**NUDT5, Nudix hydrolase 5, Macaca fascicularis**

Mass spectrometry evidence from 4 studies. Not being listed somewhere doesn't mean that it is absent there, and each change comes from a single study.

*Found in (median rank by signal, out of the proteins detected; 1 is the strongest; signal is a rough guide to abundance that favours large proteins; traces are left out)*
spinal cord: #870 of 5200 (1 study)
liver: #1100 of 4300 (1 study)
cerebral cortex: #1900 of 5300 (1 study)
sperm: #1000 of 1500 (1 study)

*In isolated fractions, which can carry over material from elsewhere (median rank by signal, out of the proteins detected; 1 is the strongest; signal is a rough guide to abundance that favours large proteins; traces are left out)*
cerebral cortex, synaptosomes: #1400 of 7900 (1 study)